Protein abundance in wild-type Bacteroides thetaiotaomicron VPI-5482 whole cells (rows 1–444 of 2224)

Whole-cell lysates of the human gut symbiont Bacteroides thetaiotaomicron strain VPI-5482, a wild-type reference strain, were profiled by label-free proteomics. B. thetaiotaomicron is a Gram-negative anaerobe that breaks down diverse dietary and host glycans using polysaccharide utilization loci, each encoding a SusC-like outer-membrane importer and a SusD-like glycan-binding lipoprotein.

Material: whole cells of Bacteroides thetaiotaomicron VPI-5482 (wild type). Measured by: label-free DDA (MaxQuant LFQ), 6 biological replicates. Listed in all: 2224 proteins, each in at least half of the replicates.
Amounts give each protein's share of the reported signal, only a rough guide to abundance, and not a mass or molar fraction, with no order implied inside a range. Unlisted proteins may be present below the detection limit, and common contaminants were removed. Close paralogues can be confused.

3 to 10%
Glyceraldehyde-3-phosphate dehydrogenase (EC 1.2.1.-) (BT_4263)

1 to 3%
Outer membrane porin F (BT_0418)
Fructose-bisphosphate aldolase (BT_1691)
Cysteine synthase (EC 2.5.1.47) (BT_3080)
Phosphoenolpyruvate carboxykinase (ATP) (pckA)
Elongation factor Tu (tuf)

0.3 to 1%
Acyl carrier protein (acpP)
GGGtGRT protein (BT_0173)
NifU homolog involved in Fe-S cluster formation (BT_0174)
OMP_b-brl domain-containing protein (BT_0227)
Putative heat shock protein (BT_0565)
Winged helix-turn-helix domain-containing protein (BT_0631a)
OMP_b-brl domain-containing protein (BT_0645)
Superoxide dismutase (EC 1.15.1.1) (BT_0655)
Putative tetratricopeptide repeat family protein (BT_0900)
Pectin lyase fold/virulence factor (BT_0979)
Small heat shock protein (BT_1104)
Ferritin (EC 1.16.3.2) (BT_1373)
Bacterial outer membrane protein (BT_1391)
Phosphoglucomutase phosphomannomutase (BT_1548)
Putative molybdenum transport ATP-binding protein (BT_1662)
Pyruvate-flavodoxin oxidoreductase (BT_1747)
Fructokinase (BT_1757)
Glycoside hydrolase family 32 (BT_1760)
DUF4960 domain-containing protein (BT_1761)
SusD homolog (BT_1762)
SusC homolog (BT_1763)
Transcriptional regulator, AraC/XylS family (BT_1847)
Glutamate dehydrogenase (BT_1973)
Putative biopolymer transport protein (BT_2055)
Two-component system response regulator (BT_2165)
Chromosome partition protein Smc (BT_2272)
DUF4136 domain-containing protein (BT_2437)
OMP_b-brl domain-containing protein (BT_2438)
Histone H1 (BT_2472)
Malate dehydrogenase (BT_2510)
50S ribosomal protein L10 (BT_2736)
TPR domain-containing protein (BT_2816)
DNA-binding protein HU-beta (BT_2830)
TPR domain protein (BT_2844)
Peptidyl-prolyl cis-trans isomerase (EC 5.2.1.8) (BT_2977)
Rubrerythrin (BT_3182)
Major outer membrane protein OmpA (BT_3852)
Conserved hypothetical membrane protein (BT_3901a)
30S ribosomal protein S1 (BT_4345)
Chaperone protein DnaK (dnaK)
Enolase (eno)
Elongation factor G (fusA)
Chaperonin GroEL (groEL)
Co-chaperonin GroES (groES)
Malate dehydrogenase (mdh)
Glucosamine-6-phosphate deaminase (nagB)
Phosphoglycerate kinase (pgk)
Transcription termination factor Rho (EC 3.6.4.-) (ATP-dependent helicase Rho) (rho)
Large ribosomal subunit protein uL2 (rplB)
Large ribosomal subunit protein uL3 (rplC)
Large ribosomal subunit protein uL4 (rplD)
Large ribosomal subunit protein uL11 (rplK)
Large ribosomal subunit protein bL12 (rplL)
50S ribosomal protein L13 (rplM)
Large ribosomal subunit protein uL15 (rplO)
Large ribosomal subunit protein bL17 (rplQ)
Large ribosomal subunit protein bL19 (rplS)
Large ribosomal subunit protein bL20 (rplT)
50S ribosomal protein L23 (rplW)
Large ribosomal subunit protein bL25 (rplY)
Small ribosomal subunit protein uS2 (rpsB)
Small ribosomal subunit protein uS3 (rpsC)
Small ribosomal subunit protein uS4 (rpsD)
Small ribosomal subunit protein uS5 (rpsE)
Small ribosomal subunit protein bS6 (rpsF)
Small ribosomal subunit protein uS7 (rpsG)
Small ribosomal subunit protein uS9 (rpsI)
Small ribosomal subunit protein uS10 (rpsJ)
Small ribosomal subunit protein uS12 (rpsL)
Small ribosomal subunit protein uS13 (rpsM)
Small ribosomal subunit protein bS16 (rpsP)
Small ribosomal subunit protein uS19 (rpsS)
Sec-independent protein translocase protein TatA (tatA)
Triosephosphate isomerase (tpiA)
Thiol peroxidase (Tpx) (EC 1.11.1.24) (Peroxiredoxin tpx) (Prx) (Thioredoxin peroxidase) (Thioredoxin-dependent peroxiredoxin) (tpx)
Elongation factor Ts (tsf)

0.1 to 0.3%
Adenylate kinase (adk)
Arginine--tRNA ligase (argS)
ATP synthase subunit c (atpE)
DUF4251 domain-containing protein (BT_0157)
Putative rubrerythrin (BT_0216)
Putative hemin receptor (BT_0316)
Transketolase (BT_0347)
Galactokinase (BT_0370)
Mannose-6-phosphate isomerase (BT_0373)
YtxH domain-containing protein (BT_0408)
Sporulation related (BT_0410)
Pyruvate, phosphate dikinase (EC 2.7.9.1) (BT_0644)
OMP_b-brl_2 domain-containing protein (BT_0646)
TPR_REGION domain-containing protein (BT_0766)
Malonyl CoA-acyl carrier protein transacylase (EC 2.3.1.39) (BT_0789)
DnaK suppressor protein, putative (BT_0807)
zf-RING_7 domain-containing protein (BT_0883)
Putative universal stress protein UspA (BT_0901)
Magnesium chelatase, subunit I (BT_0910)
DUF4295 domain-containing protein (BT_0914a)
S-layer domain containing protein (BT_0924)
Ferritin (EC 1.16.3.2) (BT_1107)
D-3-phosphoglycerate dehydrogenase (BT_1152)
Outer membrane protein, OmpA family (BT_1194)
Pyruvate carboxylase subunit B (BT_1196)
Thiol:disulfide interchange protein (BT_1292)
Alpha-glucan phosphorylase (BT_1293)
Serine protease (BT_1312)
PhoH-like protein (BT_1334)
Beta sliding clamp (BT_1364)
YtxH domain-containing protein (BT_1435)
DNA-binding protein HU (BT_1499)
Inositol-3-phosphate synthase 1 (BT_1526)
Putative dehydrogenase (BT_1575)
Propionyl-CoA carboxylase beta chain (BT_1686)
Biotin carboxyl carrier protein (BCCP) (BT_1688)
Levanase (2,6-beta-D-fructofuranosidase) (BT_1759)
Electron transfer flavoprotein alpha-subunit (BT_1805)
Putative cell wall biogenesis protein (BT_1955)
Meso-diaminopimelate D-dehydrogenase (DAPDH) (Meso-DAP dehydrogenase) (EC 1.4.1.16) (BT_1979)
Anaerobic ribonucleoside-triphosphate reductase (BT_1998)
Putative membrane protein (BT_2052)
Biopolymer transporter ExbD (BT_2053)
Protein TonB (BT_2059)
3-keto-disaccharide hydrolase (BT_2157)
Tetracycline resistance protein TetQ (BT_2167)
Fumarate hydratase class I (EC 4.2.1.2) (BT_2256)
ROK family transcriptional repressor, with glucokinase domain (BT_2493)
Glutamate decarboxylase (EC 4.1.1.15) (BT_2570)
Sigma-54 modulation protein (BT_2741)
Putative transmembrane protein (BT_2753)
Transcriptional regulator (BT_2978)
Succinate dehydrogenase flavoprotein subunit (BT_3054)
Succinate dehydrogenase iron-sulfur protein (BT_3055)
Gluconate 5-dehydrogenase (BT_3232)
3-oxoacyl-[acyl-carrier-protein] synthase 2 (EC 2.3.1.179) (BT_3358)
YqeY-like protein (BT_3443)
DUF5689 domain-containing protein (BT_3562)
Putative outer membrane protein OmpH (BT_3723)
Cationic outer membrane protein (BT_3724)
DUF5018 domain-containing protein (BT_3742)
DUF5018 domain-containing protein (BT_3743)
3-oxoacyl-[acyl-carrier-protein] reductase (EC 1.1.1.100) (BT_3771)
Putative bacterioferritin-related protein (BT_3823)
FKBP-type peptidyl-prolyl cis-transisomerase (Trigger factor) (BT_3841)
carbamoyl-phosphate synthase (glutamine-hydrolyzing) (EC 6.3.5.5) (Carbamoyl-phosphate synthetase ammonia chain) (BT_3866)
Putative chloride channel protein (BT_3944)
Type II secretion system (T2SS), protein M (BT_3981)
DUF349 domain-containing protein (BT_4041)
Aminoacyl-histidine dipeptidase (BT_4045)
Enoyl-[acyl-carrier-protein] reductase (BT_4188)
Putative alkaline phosphatase (BT_4363)
TPR_REGION domain-containing protein (BT_4368)
Peptidyl-prolyl cis-trans isomerase (BT_4371)
MaoC-like domain-containing protein (BT_4503)
Preprotein translocase subunit YajC (BT_4592)
META domain-containing protein (BT_4614)
Chaperone protein ClpB (clpB)
Elongation factor P (efp)
Ribosome-recycling factor (frr)
Serine hydroxymethyltransferase (glyA)
Putative GMP synthase [glutamine-hydrolyzing] 2 (guaA2)
Inosine-5'-monophosphate dehydrogenase (IMP dehydrogenase) (IMPD) (IMPDH) (EC 1.1.1.205) (guaB)
DNA gyrase subunit A (EC 5.6.2.2) (gyrA)
Chaperone protein HtpG (htpG)
UDP-N-acetylmuramoylalanine--D-glutamate ligase (murD)
Na(+)-translocating NADH-quinone reductase subunit A (nqrA)
Na(+)-translocating NADH-quinone reductase subunit F (nqrF)
Pyrophosphate--fructose 6-phosphate 1-phosphotransferase (pfp)
Polyribonucleotide nucleotidyltransferase (pnp)
Phosphoribosylaminoimidazole-succinocarboxamide synthase (purC)
Bifunctional purine biosynthesis protein PurH (purH)
Orotate phosphoribosyltransferase (pyrE)
Protein RecA (recA)
Ribonuclease Y (rny)
Large ribosomal subunit protein uL1 (rplA)
Large ribosomal subunit protein uL5 (rplE)
Large ribosomal subunit protein uL6 (rplF)
Large ribosomal subunit protein bL9 (rplI)
Large ribosomal subunit protein uL14 (rplN)
Large ribosomal subunit protein uL16 (rplP)
Large ribosomal subunit protein uL18 (rplR)
Large ribosomal subunit protein bL21 (rplU)
Large ribosomal subunit protein uL22 (rplV)
Large ribosomal subunit protein uL24 (rplX)
Large ribosomal subunit protein bL27 (rpmA)
Large ribosomal subunit protein bL28 (rpmB)
Large ribosomal subunit protein uL29 (rpmC)
Large ribosomal subunit protein uL30 (rpmD)
Large ribosomal subunit protein bL31B (rpmE2)
Large ribosomal subunit protein bL33 (rpmG)
Large ribosomal subunit protein bL35 (rpmI)
DNA-directed RNA polymerase subunit alpha (rpoA)
DNA-directed RNA polymerase subunit beta (rpoB)
DNA-directed RNA polymerase subunit beta' (rpoC)
Small ribosomal subunit protein uS8 (rpsH)
Small ribosomal subunit protein uS11 (rpsK)
Small ribosomal subunit protein uS15 (rpsO)
Small ribosomal subunit protein uS17A (rpsQ1)
Small ribosomal subunit protein bS18 (rpsR)
Small ribosomal subunit protein bS20 (rpsT)
30S ribosomal protein S21 (rpsU)
Protein-export membrane protein SecF] (secD)
Phosphoserine aminotransferase (serC)
Threonine--tRNA ligase (thrS)
Tyrosine--tRNA ligase (tyrS)
Glucose-6-phosphate 1-dehydrogenase (G6PD) (EC 1.1.1.49) (zwf)

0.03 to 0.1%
Acetate kinase (ackA)
Adenosylhomocysteinase (ahcY)
Alanine--tRNA ligase (alaS)
Chorismate synthase (aroC)
Aspartate-semialdehyde dehydrogenase (ASA dehydrogenase) (ASADH) (EC 1.2.1.11) (Aspartate-beta-semialdehyde dehydrogenase) (asd)
Asparagine--tRNA ligase (asnS)
Aspartate--tRNA ligase (aspS)
V-type ATP synthase alpha chain (EC 7.1.2.2) (V-ATPase subunit A) (atpA)
ATP synthase subunit beta (atpD)
50S ribosomal subunit assembly factor BipA (EC 3.6.5.-) (GTP-binding protein BipA) (bipA)
NigD-like protein (BT_0177)
Methionine synthase (EC 2.1.1.13) (5-methyltetrahydrofolate--homocysteine methyltransferase) (BT_0180)
Dipeptidyl-peptidase (EC 3.4.14.-) (BT_0237)
Putative glucosamine-6-phosphate deaminase-like protein BT_0258 (BT_0258)
Relaxosome protein TraM (BT_0261)
SusC homolog (BT_0317)
Ketoisovalerate oxidoreductase subunit vorA (BT_0329)
Ketoisovalerate oxidoreductase subunit vorA (BT_0330)
Ketoisovalerate oxidoreductase subunit vorB (BT_0331)
AAA-ATPase_like domain-containing protein (BT_0374)
Putative short-chain dehydrogenase (BT_0409)
Beta-hexosaminidase (BT_0506)
carbamoyl-phosphate synthase (glutamine-hydrolyzing) (EC 6.3.5.5) (Carbamoyl-phosphate synthetase ammonia chain) (BT_0557)
RNA polymerase Rpb6 (BT_0574)
UDP-glucose 4-epimerase (EC 5.1.3.2) (BT_0623)
Probable transcriptional regulatory protein BT_0627 (BT_0627)
ABC transporter, ATP-binding protein (BT_0694)
Putative ATPase/kinase (BT_0701)
ribose-phosphate diphosphokinase (EC 2.7.6.1) (Phosphoribosyl pyrophosphate synthase) (BT_0748)
1,4-alpha-glucan branching enzyme (EC 2.4.1.18) (BT_0771)
Glutamine synthetase I (BT_0785)
Lipoprotein (BT_0817)
ATP-dependent protease (BT_0837)
DNA polymerase III-like, delta subunit (BT_0889)
DNA-binding protein (BT_0902)
DNA helicase (EC 3.6.4.12) (BT_1054)
DUF4251 domain-containing protein (BT_1072)
OMP_b-brl domain-containing protein (BT_1074)
Fructose-bisphosphate aldolase class I (BT_1106)
DUF1015 domain-containing protein (BT_1151)
LemA protein (BT_1198)
DUF4251 domain-containing protein (BT_1200)
Putative peroxidase family protein (BT_1219)
6-phosphogluconate dehydrogenase, decarboxylating (EC 1.1.1.44) (BT_1222)
Leucine-rich repeat domain-containing protein (BT_1240)
V-type ATP synthase subunit D (BT_1297)
ATP synthase subunit E (BT_1301)
DUF4494 domain-containing protein (BT_1331)
Putative dihydropyrimidine dehydrogenase (BT_1333)
DUF3127 domain-containing protein (BT_1365)
Aspartokinase (EC 2.7.2.4) (BT_1375)
Putative aminotransferase B (BT_1398)
Tricorn protease homolog (EC 3.4.21.-) (BT_1408)
Putative oxidoreductase (BT_1433)
DUF4465 domain-containing protein (BT_1491)
DUF2807 domain-containing protein (BT_1534)
Putative outer membrane protein (BT_1574)
DUF4468 domain-containing protein (BT_1579)
Putative methyltransferase (BT_1582)
Outer membrane chaperone Skp (OmpH) (BT_1613)
Aminoacyl-histidine dipeptidase (BT_1615)
Fructose-bisphosphate aldolase class I (BT_1659)
Lactoylglutathione lyase and related protein (BT_1685)
Sodium pump decarboxylase, gamma subunit (BT_1687)
Pyruvate carboxylase subunit B (BT_1697)
OMP_b-brl domain-containing protein (BT_1740)
DUF4286 family protein (BT_1784)
Aminopeptidase (BT_1789)
DUF4925 domain-containing protein (BT_1798)
Putative vitamin B12 receptor (BT_1799)
Electron transfer flavoprotein beta-subunit (BT_1804)
Acyl-CoA dehydrogenase (BT_1806)
3-isopropylmalate dehydratase (EC 4.2.1.33) (BT_1859)
Retaining alpha-galactosidase (BT_1871)
Purine nucleoside phosphorylase (EC 2.4.2.1) (Inosine-guanosine phosphorylase) (BT_1881)
Putative RNA-binding protein rbpA (BT_1887)
Biotin carboxylase (EC 6.3.4.14) (Acetyl-coenzyme A carboxylase biotin carboxylase subunit A) (BT_1915)
Propionyl-CoA carboxylase beta chain (BT_1917)
O-acetylhomoserine (Thiol)-lyase (BT_1923)
Putative TonB-linked outer membrane receptor (BT_1953)
Citrate synthase (BT_2070)
Aconitate hydratase A (EC 4.2.1.3) (Iron-responsive protein-like) (RNA-binding protein) (BT_2072)
Acetohydroxy-acid isomeroreductase (BT_2074)
Peptidyl-prolyl cis-trans isomerase (EC 5.2.1.8) (BT_2079)
Methylmalonyl-CoA mutase large subunit (BT_2090)
methylmalonyl-CoA mutase (EC 5.4.99.2) (BT_2091)
Vitamin B12-dependent ribonucleotide reductase (EC 1.17.4.1) (BT_2145)
Putative dehydrogenase (BT_2158)
Thioredoxin (BT_2229)
Outer membrane protein Omp121 (BT_2260)
Outer membrane protein Omp121 (BT_2264)
SusC homolog (BT_2268)
DUF262 domain-containing protein (BT_2354)
Putative transport protein (BT_2389)
Two-component system sensor histidine kinase/response regulator, hybrid (One component system) (BT_2391)
Aminotransferase (EC 2.6.1.-) (BT_2415)
Xaa-Pro aminopeptidase (BT_2522)
Uridine kinase (Uridine monophosphokinase) (BT_2527)
P-type Ca(2+) transporter (EC 7.2.2.10) (BT_2541)
HIT family protein (BT_2566)
Glutamate/gamma-aminobutyrate anti-porter (BT_2573)
Cation efflux system protein (BT_2687)
Aspartate ammonia-lyase (BT_2755)
L-asparaginase II (BT_2757)
Putative mannose-1-phosphate guanylyltransferase (BT_2781)
Alkyl hydroperoxide reductase C (EC 1.11.1.26) (Peroxiredoxin) (Thioredoxin peroxidase) (BT_2812)
Pyruvate kinase (EC 2.7.1.40) (BT_2841)
Six-hairpin glycosidase-like protein (BT_2899)
Peptidyl-prolyl cis-trans isomerase (EC 5.2.1.8) (BT_2976)
Putative cytochrome B subunit (BT_3053)
2,6-beta-D-fructofuranosidase (BT_3082)
DUF4442 domain-containing protein (BT_3145)
TenA family transcriptional activator-like protein (BT_3146)
Fimbrillin family protein (BT_3147)
Putative coenzyme A transferase (BT_3193)
Substrate import-associated zinc metallohydrolase lipoprotein (BT_3237)
SusC homolog (BT_3239)
deoxyribose-phosphate aldolase (EC 4.1.2.4) (2-deoxy-D-ribose 5-phosphate aldolase) (BT_3263)
SusC homolog (BT_3310)
ABC transporter ATP-binding protein (BT_3407)
Putative ATPase (BT_3490)
TonB-dependent receptor (BT_3560)
DUF5689 domain-containing protein (BT_3561)
phosphate acetyltransferase (EC 2.3.1.8) (BT_3692)
Alkaline phosphatase III (BT_3708)
argininosuccinate synthase (EC 6.3.4.5) (Citrulline--aspartate ligase) (BT_3760)
Alpha-mannosidase (BT_3774)
Two-component system sensor histidine kinase/response regulator, hybrid (One-component system) (BT_3786)
Peptidyl-prolyl cis-trans isomerase (PPIase) (EC 5.2.1.8) (BT_3802)
Nucleotidyltransferase family protein (BT_3808)
Putative RNA-binding protein rbpA (BT_3840)
DNA helicase (EC 3.6.4.12) (BT_3844)
tryptophan--tRNA ligase (EC 6.1.1.2) (BT_3864)
Adenylosuccinate lyase (ASL) (EC 4.3.2.2) (Adenylosuccinase) (BT_3871)
Pseudouridine synthase (EC 5.4.99.-) (BT_3872)
branched-chain-amino-acid transaminase (EC 2.6.1.42) (BT_3892)
Putative ThiJ family intracellular protease/amidase (BT_3922)
Phosphoglucomutase/phosphomannomutase (BT_3950)
SusC homolog (BT_3958)
SusD homolog (BT_3959)
DUF4302 domain-containing protein (BT_3961)
SusC homolog (BT_3983)
Alpha-2-macroglobulin-like protein (BT_4047)
Sialic acid-specific 9-O-acetylesterase (BT_4091)
Alanine racemase (EC 5.1.1.1) (BT_4101)
Flavoprotein (BT_4126)
Outer membrane assembly protein (BT_4129)
Putative LemA protein (BT_4212)
Putative TPR domain protein (BT_4254)
Glycogen debranching enzyme-related protein (4-alpha-glucanotransferase) (BT_4303)
Putative alpha-amylase (BT_4305)
Putative glycogen synthase (BT_4307)
serine--tRNA ligase (EC 6.1.1.11) (Seryl-tRNA synthetase) (BT_4312)
Thioredoxin reductase (EC 1.8.1.9) (BT_4336)
Putative lipoprotein (BT_4373)
SusC homolog (BT_4404)
Putative electron transport protein (BT_4456)
P63C domain-containing protein (BT_4475)
Purine nucleoside phosphorylase II (BT_4554)
Putative nitrogen utilization substance protein (BT_4591)
DUF5606 domain-containing protein (BT_4595)
Saccharopine dehydrogenase (BT_4612)
ATP-dependent helicase (BT_4628)
DUF4890 domain-containing protein (BT_4649)
tryptophan synthase (EC 4.2.1.20) (BT_4664)
Putative periplasmic protein (BT_4676)
L-serine dehydratase (EC 4.3.1.17) (BT_4678)
Cation efflux system protein (BT_4694)
Lipoprotein (BT_p548222)
Chromosome-partitioning ATPase (BT_p548231)
Putative DNA-binding protein (BT_p548233)
ATP-dependent Clp protease proteolytic subunit (clpP)
Cysteine--tRNA ligase (cysS)
Energy-dependent translational throttle protein EttA (EC 3.6.1.-) (Translational regulatory factor EttA) (ettA)
Fructose-1,6-bisphosphatase class 3 (fbp)
Signal recognition particle protein (Fifty-four homolog) (ffh)
Glutamate dehydrogenase (gdhA)
Glutamine--fructose-6-phosphate aminotransferase [isomerizing] (glmS)
Glutaminase (glsA)
Glutamate--tRNA ligase (gltX)
Glycine--tRNA ligase (EC 6.1.1.14) (Glycyl-tRNA synthetase) (GlyRS) (glyQS)
GDP-mannose 4,6-dehydratase (EC 4.2.1.47) (GDP-D-mannose dehydratase) (gmd)
2,3-bisphosphoglycerate-dependent phosphoglycerate mutase 2 (gpmA2)
2,3-bisphosphoglycerate-independent phosphoglycerate mutase (gpmI)
Transcription elongation factor GreA (Transcript cleavage factor GreA) (greA)
Protein GrpE (grpE)
GMP synthase [glutamine-hydrolyzing] 1 (guaA1)
DNA gyrase subunit B (EC 5.6.2.2) (gyrB)
Isoleucine--tRNA ligase (ileS)
Translation initiation factor IF-1 (infA)
Translation initiation factor IF-2 (infB)
Translation initiation factor IF-3 (infC)
2-amino-3-ketobutyrate coenzyme A ligase (AKB ligase) (EC 2.3.1.29) (Glycine acetyltransferase) (kbl)
4-deoxy-L-threo-5-hexosulose-uronate ketol-isomerase 2 (kduI2)
Leucine--tRNA ligase (leuS)
Bifunctional enzyme LpxC/FabZ (lpxC/fabZ)
Lysine--tRNA ligase (lysS)
Methionine--tRNA ligase (metG)
S-adenosylmethionine synthase (metK)
Methylglyoxal synthase (MGS) (EC 4.2.3.3) (mgsA)
tRNA-specific 2-thiouridylase MnmA 1 (mnmA1)
Cell shape-determining protein MreB (mreB)
Large-conductance mechanosensitive channel (mscL)
Biosynthetic peptidoglycan transglycosylase (mtgA)
UDP-N-acetylglucosamine--N-acetylmuramyl-(pentapeptide) pyrophosphoryl-undecaprenol N-acetylglucosamine transferase (murG)
Na(+)-translocating NADH-quinone reductase subunit C (nqrC)
Transcription termination/antitermination protein NusA (nusA)
Transcription termination/antitermination protein NusG (nusG)
Pantothenate synthetase (panC)
Peptidase T (pepT)
ATP-dependent 6-phosphofructokinase 2 (pfkA2)
Glucose-6-phosphate isomerase (pgi)
6-phosphogluconolactonase (6PGL) (EC 3.1.1.31) (pgl)
Phenylalanine--tRNA ligase alpha subunit (pheS)
Phenylalanine--tRNA ligase beta subunit (pheT)
Proline--tRNA ligase (proS)
Adenylosuccinate synthetase (purA)
N5-carboxyaminoimidazole ribonucleotide mutase (N5-CAIR mutase) (EC 5.4.99.18) (5-(carboxyamino)imidazole ribonucleotide mutase) (purE)
Phosphoribosylformylglycinamidine synthase (purL)
Formate-dependent phosphoribosylglycinamide formyltransferase (purT)
Orotidine 5'-phosphate decarboxylase (pyrF)
CTP synthase (pyrG)
Uridylate kinase (pyrH)
S-adenosylmethionine:tRNA ribosyltransferase-isomerase (EC 2.4.99.17) (Queuosine biosynthesis protein QueA) (queA)
Ribosome-binding factor A (rbfA)
Riboflavin biosynthesis protein RibBA (ribBA)
Ion-translocating oxidoreductase complex subunit C (EC 7.-.-.-) (Rnf electron transport complex subunit C) (rnfC)
Small ribosomal subunit protein uS14 (rpsN)
Protein translocase subunit SecA (secA)
Protein translocase subunit SecY (secY)
Serine palmitoyltransferase (spt)
Single-stranded DNA-binding protein (ssb)
Probable transaldolase (tal)
Altronate oxidoreductase (uxaB)
Valine--tRNA ligase (valS)

Glycolytic enzymes (glyceraldehyde-3-phosphate dehydrogenase, fructose-bisphosphate aldolase, phosphoglycerate kinase, triosephosphate isomerase, enolase) and translation factors and ribosomal proteins dominate the top of the list, together with phosphoenolpyruvate carboxykinase and outer-membrane proteins such as porin F and OmpA. A fructokinase, a glycoside hydrolase family 32 enzyme and a SusC homolog from the BT_1757–BT_1763 locus, which handles fructans, also rank among the abundant proteins.